# Central carbon metabolites in wild-type mouse brain tissue (ion-exchange, negative mode)

Cortex and hippocampus from wild-type littermates of Atp13a2 knockout mice, aged 4.5 or 15 months, were profiled with a targeted LC-MS/MS panel. The mice were perfused with cold saline before dissection, which removes most of the blood. This panel covers sugar phosphates, organic acids and energy nucleotides.

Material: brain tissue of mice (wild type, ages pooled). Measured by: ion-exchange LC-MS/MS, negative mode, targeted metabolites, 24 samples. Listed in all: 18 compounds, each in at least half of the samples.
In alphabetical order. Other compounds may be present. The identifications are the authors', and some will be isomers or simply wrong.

ADP
AMP
Aspartic acid
cis-Aconitic acid
Dihydroxyacetone phosphate
Erythrose 4-phosphate
Fructose 1,6-bisphosphate
Fructose 6-phosphate
Glucose 1-phosphate
Glucose 6-phosphate
Glyceraldehyde 3-phosphate
Itaconic acid
Lactic acid
Malic acid
NAD+
Ribose 5-phosphate
Sedoheptulose 7-phosphate
Succinic acid

The detected molecules fall mostly in glycolysis (glucose 6-phosphate, fructose 1,6-bisphosphate, dihydroxyacetone phosphate), the pentose phosphate pathway (ribose 5-phosphate, sedoheptulose 7-phosphate, erythrose 4-phosphate) and the citric acid cycle (cis-aconitic, succinic and malic acid). Sugar phosphates and adenine nucleotides turn over quickly after death, so their levels partly reflect how fast the tissue was frozen.